Membrane protein YknW (yknW) in Bacillus subtilis

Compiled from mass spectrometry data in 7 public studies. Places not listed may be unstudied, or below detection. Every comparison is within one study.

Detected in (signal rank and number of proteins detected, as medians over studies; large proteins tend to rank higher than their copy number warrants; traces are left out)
- cultured cells — #730 of 1700 (6 studies, 630 to 1100)
- pellicle biofilm — #970 of 2500 (1 study)

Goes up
- 75 g/L surfactin (10 min) vs untreated, in Bacillus subtilis strain 168 (KM0) cells grown in mineral salt medium: 2.3× (n=3)
- 3% ethanol (60 min) vs untreated, in Bacillus subtilis PY79 wild-type cells: 3.2× (n=3)
- 3% ethanol (60 min) vs untreated, in stressosome deletion strain, in Bacillus subtilis PY79 cells with clean deletion of rsbRA-rsbS and all other stressosome components: 3.1× (n=3)
- 3% ethanol (60 min) vs untreated, in rsbRA/rsbS stop-codon strain, in Bacillus subtilis PY79 cells with stop codons in rsbRA and rsbS and deletion of other stressosome components: 2.5× (n=3)
- 20 h vs 8 h of biofilm growth, in pellicle biofilm of Bacillus subtilis NCIB 3610: 2.3× (n=3)
- 32 h vs 8 h of biofilm growth, in pellicle biofilm of Bacillus subtilis NCIB 3610: 3.3× (n=3)